D-amino acid oxidase 2, isoform A (Daao2), Drosophila melanogaster

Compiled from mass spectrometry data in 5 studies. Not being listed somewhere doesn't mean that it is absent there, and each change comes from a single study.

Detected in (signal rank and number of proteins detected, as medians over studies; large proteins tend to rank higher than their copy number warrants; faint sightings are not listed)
larva	rank 2300 of 5100 (2 studies, 2200 to 2500)
head	rank 2700 of 5800 (2 studies, 2100 to 3300)

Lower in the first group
POLγ exonuclease-deficient mtDNA mutator vs tamas wild-type control [fat body of third instar Drosophila melanogaster larvae]: 1.9-fold (n=4)
P. entomophila infection (16 h) vs uninfected [dissected guts of adult female Drosophila melanogaster]: 1.5-fold (n=5)